# CBP1 (Cytochrome B pre-mRNA-processing protein 1) in Saccharomyces cerevisiae

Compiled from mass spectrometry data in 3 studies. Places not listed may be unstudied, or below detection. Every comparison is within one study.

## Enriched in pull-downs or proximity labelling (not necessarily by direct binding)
anti-HA pull-downs from Saccharomyces cerevisiae cell lysates | HA-PUB1 WT pull-down vs background control pull-down | 3.5× (n=5)
anti-HA pull-downs from Saccharomyces cerevisiae cell lysates | HA-PUB1 mutant N pull-down vs background control pull-down | 2.5× (n=5)
anti-FLAG pull-downs from Saccharomyces cerevisiae cells | FLAG-tagged Jlp2 pull-down vs HA-tagged Jlp2 control | 5.5× (n=4)
anti-FLAG pull-downs from lysed mitochondria of Saccharomyces cerevisiae | Phb2-FLAG pull-down vs untagged wild-type control, LDS elution | 3.3× (n=3)